# fadD Long-chain-fatty-acid-CoA ligase, Pseudomonas putida

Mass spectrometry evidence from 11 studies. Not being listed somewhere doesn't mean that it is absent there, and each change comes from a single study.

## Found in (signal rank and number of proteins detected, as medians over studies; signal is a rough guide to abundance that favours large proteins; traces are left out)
cultured cells | rank 540 of 1900 (10 studies, middle half 450 to 620)

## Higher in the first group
gacA deletion vs parent strain, in engineered Pseudomonas putida KT2440 strain 2162 cells: 1.7x (n=4)
acetate vs glucose as carbon source, in Pseudomonas putida KT2440 wild-type strain cultures: 1.8x (n=3)

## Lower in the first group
2-aminoethylphosphonate as sole phosphorus source vs low phosphate, in membrane-enriched fraction of cultured Pseudomonas putida BIRD-1 ΔaepXVW mutant cells: quantified only in low phosphate (n=3)
48 h vs 8 h in deepwell plates, in Pseudomonas putida KT2440 engineered strain 2595: 1.6x (n=3)
acetate-evolved clone vs parental strain, both grown in 100 mM acetate, in genome-reduced Pseudomonas putida KT2440 SEM1.4 cells grown on acetate minimal medium: 1.9x (n=4)